# Equus caballus DARS2 – aspartyl-tRNA synthetase 2, mitochondrial [ENSECAP00000003808]

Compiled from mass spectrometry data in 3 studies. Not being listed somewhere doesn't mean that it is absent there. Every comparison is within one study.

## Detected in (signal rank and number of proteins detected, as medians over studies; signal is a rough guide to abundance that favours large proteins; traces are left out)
left atrium	rank 1600 of 3100 (3 studies, 1600 to 2200)
left ventricle	rank 1900 of 3600 (2 studies, 1500 to 2300)
right atrium	rank 2000 of 3900 (2 studies, 1700 to 2300)
right ventricle	rank 2300 of 4600 (1 study)